Macaca fascicularis EGM_10544, Macaca fascicularis brain cDNA clone: QbsB-10105, similar to human proteasome regulatory particle subunit p44S10 (p44S10), mRNA, RefSeq: NM_014814.1

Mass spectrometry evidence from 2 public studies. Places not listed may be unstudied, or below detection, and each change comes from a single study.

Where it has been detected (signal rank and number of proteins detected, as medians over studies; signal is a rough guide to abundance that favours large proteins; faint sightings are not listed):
• spinal cord; #940 of 5200 (1 study)
• cerebral cortex; #960 of 5300 (1 study)
• liver; #1500 of 4300 (1 study)